# PP_1959 Uncharacterized protein in Pseudomonas putida

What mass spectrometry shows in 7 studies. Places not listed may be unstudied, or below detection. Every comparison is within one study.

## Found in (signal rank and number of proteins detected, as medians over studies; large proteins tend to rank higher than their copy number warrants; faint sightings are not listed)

  cultured cells  #1300 of 2000 (6 studies, 1100 to 2100)

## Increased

  Pseudomonas putida KT2440 CRISPRi strains engineered for isoprenol production; CRISPRi PP_0368+PP_0751+PP_0812 vs control strain: 2.9-fold (n=3)
  Pseudomonas putida KT2440 CRISPRi strains engineered for isoprenol production; CRISPRi PP_0368+PP_0751+PP_0813 vs control strain: 2.3-fold (n=3)
  Pseudomonas putida KT2440 CRISPRi strains engineered for isoprenol production; CRISPRi PP_0368+PP_0812+PP_0813+PP_0815 vs control strain: 2.1-fold (n=3)
  Pseudomonas putida KT2440 CRISPRi strains engineered for isoprenol production; CRISPRi PP_0368+PP_0812+PP_0814 vs control strain: 2.7-fold (n=3); this study has 7 more such comparisons

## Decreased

  Pseudomonas putida KT2440 strain HGL0500 cultured in M9 glucose medium; isoprenol vs no isoprenol: 5.2-fold (n=3)
  cells of engineered Pseudomonas putida KT2440 strains; evolved strain LSM1 vs parental strain JE3692, both in high sugar mixture medium: 5.6-fold (n=4)
  Pseudomonas putida KT2440 engineered strain 2595; 24 h vs 8 h in deepwell plates: 5.4-fold (n=3)
  Pseudomonas putida KT2440 engineered strain 2595; 48 h vs 8 h in deepwell plates: 5-fold (n=3)
  Pseudomonas putida KT2440 engineered strain 2595; 24 h vs 8 h in tubes: 5.2-fold (n=3)
  Pseudomonas putida KT2440 engineered strain 2595; 48 h vs 8 h in tubes: quantified only in tube 8 h (n=3)